## Glycine N-acyltransferase-like protein (GLYAT) in Sus scrofa

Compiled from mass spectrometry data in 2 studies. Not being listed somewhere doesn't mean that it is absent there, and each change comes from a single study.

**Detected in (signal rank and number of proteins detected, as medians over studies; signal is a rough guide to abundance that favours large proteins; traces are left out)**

liver; rank 140 of 1900 (1 study)

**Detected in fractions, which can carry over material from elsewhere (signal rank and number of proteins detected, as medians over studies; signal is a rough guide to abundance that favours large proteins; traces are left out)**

liver, cytosol; rank 210 of 1300 (1 study)
kidney, cytosol; rank 260 of 1600 (1 study)
liver, microsomes; rank 330 of 1800 (1 study)